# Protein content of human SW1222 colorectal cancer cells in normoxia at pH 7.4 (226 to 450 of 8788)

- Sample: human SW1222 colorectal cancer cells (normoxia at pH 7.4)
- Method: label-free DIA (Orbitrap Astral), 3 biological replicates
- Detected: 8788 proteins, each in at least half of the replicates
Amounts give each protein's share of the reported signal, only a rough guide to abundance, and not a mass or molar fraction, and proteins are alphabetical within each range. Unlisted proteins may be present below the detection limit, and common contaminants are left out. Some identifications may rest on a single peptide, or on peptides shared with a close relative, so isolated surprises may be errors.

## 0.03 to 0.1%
- AARS1 [P49588]
- ACAA2 [P42765]
- ACAT1 [P24752]
- ACTR3 [P61158]
- AGR2 [O95994]
- AIFM1 [O95831]
- AK2 [P54819]
- AKR1C3 [P42330]
- ALDH1A1 [P00352]
- ALDH2 [P05091]
- ALYREF [Q86V81]
- ANP32A [P39687]
- ANP32B [Q92688]
- ANXA1 [P04083]
- ANXA3 [P12429]
- ANXA4 [P09525]
- ARF4 [P18085]
- ARPC3 [O15145]
- ARPC5 [O15511]
- ATIC [P31939]
- ATP5PO [P48047]
- BCLAF1 [Q9NYF8]
- C1QBP [Q07021]
- CACYBP [Q9HB71]
- CANX [P27824]
- CAP1 [Q01518]
- CAPRIN1 [Q14444]
- CAPZA1 [P52907]
- CAPZB [P47756]
- CCDC43 [Q96MW1]
- CCT8 [P50990]
- CD44 [P16070]
- CDC37 [Q16543]
- CHCHD2 [Q9Y6H1]
- CHCHD3 [Q9NX63]
- CHMP4B [Q9H444]
- CIAPIN1 [Q6FI81]
- CKMT1A [P12532]
- CNN3 [Q15417]
- COMT [P21964]
- COX6C [P09669]
- CS [O75390]
- CTNNA1 [P35221]
- CTNNB1 [P35222]
- CTSC [P53634]
- CYC1 [P08574]
- DDT [P30046]
- DDX21 [Q9NR30]
- DDX39B [Q13838]
- DEK [P35659]
- DHX29 [Q7Z478]
- DPEP1 [P16444]
- DSTN [P60981]
- ECHS1 [P30084]
- EIF2S1 [P05198]
- EIF3I [Q13347]
- EIF4A1 [P60842]
- EIF4H [Q15056]
- ELAVL1 [Q15717]
- EMC10 [Q5UCC4]
- EMD [P50402]
- EPB41L2 [O43491]
- EPCAM [P16422]
- EPRS1 [P07814]
- ERP29 [P30040]
- ETFA [P13804]
- ETFB [P38117]
- FBL [P22087]
- FDPS [P14324]
- FH [P07954]
- FKBP1A [P62942]
- FUBP1 [Q96AE4]
- GART [P22102]
- GDI2 [P50395]
- GGH [Q92820]
- GLO1 [Q04760]
- GOLGB1 [Q14789]
- GOT1 [P17174]
- GOT2 [P00505]
- H1-0 [P07305]
- HDGF [P51858]
- HINT1 [P49773]
- HMGB1 [P09429]
- HMGB3 [O15347]
- HNRNPA0 [Q13151]
- HNRNPAB [Q99729]
- HNRNPDL [O14979]
- HNRNPH3 [P31942]
- HNRNPL [P14866]
- HNRNPR [O43390]
- HPRT1 [P00492]
- HSP90AB2P [Q58FF8]
- HSPA4 [P34932]
- HSPA6 [P17066]
- HSPH1 [Q92598]
- HYOU1 [Q9Y4L1]
- IDH3A [P50213]
- INTS13 [Q9NVM9]
- IQGAP1 [P46940]
- KARS1 [Q15046]
- KHDRBS1 [Q07666]
- KPNB1 [Q14974]
- KRT20 [P35900]
- LAMP1 [P11279]
- LASP1 [Q14847]
- LGALS3BP [Q08380]
- LRPPRC [P42704]
- LRRC59 [Q96AG4]
- LUC7L2 [Q9Y383]
- MAT2A [P31153]
- MATR3 [P43243]
- MCM2 [P49736]
- MCM3 [P25205]
- MCM4 [P33991]
- MCM6 [Q14566]
- MRPS28 [Q9Y2Q9]
- MTHFD1 [P11586]
- MYL9 [P24844]
- MZT2B [Q6NZ67]
- NQO1 [P15559]
- NUTF2 [P61970]
- OLA1 [Q9NTK5]
- OSTF1 [Q92882]
- PA2G4 [Q9UQ80]
- PAFAH1B3 [Q15102]
- PAICS [P22234]
- PARK7 [Q99497]
- PARP1 [P09874]
- PCK2 [Q16822]
- PDCD6IP [Q8WUM4]
- PEBP1 [P30086]
- PFN2 [P35080]
- PGD [P52209]
- PHF5A [Q7RTV0]
- PHGDH [O43175]
- PITPNB [P48739]
- PKP2 [Q99959]
- PPIF [P30405]
- PPP2R1A [P30153]
- PRDX3 [P30048]
- PRKDC [P78527]
- PRMT1 [Q99873]
- PSAT1 [Q9Y617]
- PSIP1 [O75475]
- PSMA3 [P25788]
- PSMA6 [P60900]
- PSMB5 [P28074]
- PSMB6 [P28072]
- PSMC1 [P62191]
- PSMD1 [Q99460]
- PSMD2 [Q13200]
- PTBP1 [P26599]
- QARS1 [P47897]
- RAB5C [P51148]
- RAB7A [P51149]
- RAC2 [P15153]
- RAP1A [P62834]
- RAP1B [P61224]
- RBM14 [Q96PK6]
- RBM28 [Q9NW13]
- RBM3 [P98179]
- RHOA [P61586]
- RPL10 [P27635]
- RPL15 [P61313]
- RPL18A [Q02543]
- RPL28 [P46779]
- RPL3 [P39023]
- RPL31 [P62899]
- RPL32 [P62910]
- RPL37A [P61513]
- RPL5 [P46777]
- RPL7 [P18124]
- RPL9 [P32969]
- RPN1 [P04843]
- RPS17 [P08708]
- RPS28 [P62857]
- RPS3A [P61247]
- RPS7 [P62081]
- RTCB [Q9Y3I0]
- RUVBL1 [Q9Y265]
- RUVBL2 [Q9Y230]
- SARNP [P82979]
- SERBP1 [Q8NC51]
- SFN [P31947]
- SH3BGRL3 [Q9H299]
- SHMT2 [P34897]
- SLC25A3 [Q00325]
- SLC3A2 [P08195]
- SND1 [Q7KZF4]
- SNRPD2 [P62316]
- SNU13 [P55769]
- SPTBN1 [Q01082]
- SRP9 [P49458]
- SRRM2 [Q9UQ35]
- SSR1 [P43307]
- SSR4 [P51571]
- ST13 [P50502]
- STMN1 [P16949]
- STMN2 [Q93045]
- STOML2 [Q9UJZ1]
- STRAP [Q9Y3F4]
- STUB1 [Q9UNE7]
- TAF15 [Q92804]
- TALDO1 [P37837]
- TARDBP [Q13148]
- TBCA [O75347]
- TFRC [P02786]
- TPT1 [P13693]
- TRIM28 [Q13263]
- TUBB6 [Q9BUF5]
- TXN [P10599]
- TXNDC17 [Q9BRA2]
- TXNDC5 [Q8NBS9]
- U2AF1 [Q01081]
- UBA1 [P22314]
- UBE2M [P61081]
- UGDH [O60701]
- UQCRC2 [P22695]
- USP7 [Q93009]
- VCL [P18206]
- VDAC3 [Q9Y277]
- WDR1 [O75083]
- XRCC5 [P13010]
- YWHAB [P31946]
- YWHAG [P61981]